## RNA-binding protein Hfq (hfq) in Pseudomonas putida [Q88DD3]

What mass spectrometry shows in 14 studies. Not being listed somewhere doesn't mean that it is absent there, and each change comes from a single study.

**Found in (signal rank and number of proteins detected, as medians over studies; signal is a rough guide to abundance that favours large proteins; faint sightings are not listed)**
* cultured cells	no. 260 of 1900 (13 studies, middle half 220 to 540)

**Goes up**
* Pseudomonas putida KT2440 wild-type strain cultures | acetate vs glucose as carbon source | 2.7-fold (n=3)

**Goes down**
* membrane-enriched fraction of cultured Pseudomonas putida BIRD-1 ΔaepXVW mutant cells | 2-aminoethylphosphonate as sole phosphorus source vs low phosphate | 6.1-fold (n=3)